**Chlamydomonas reinhardtii CHLRE_06g273413v5 SAM-dependent MTase RsmB/NOP-type domain-containing protein**

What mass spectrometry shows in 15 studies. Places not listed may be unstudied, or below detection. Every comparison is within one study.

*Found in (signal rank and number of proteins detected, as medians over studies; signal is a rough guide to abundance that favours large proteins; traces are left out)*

cultured cells — no. 1300 of 2800 (13 studies, middle half 1300 to 1400)

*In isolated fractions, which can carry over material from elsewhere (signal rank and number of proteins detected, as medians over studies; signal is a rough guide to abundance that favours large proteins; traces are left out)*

cultured cells, nucleus — no. 63 of 460 (1 study)
cultured cells, membranes — no. 330 of 1800 (1 study)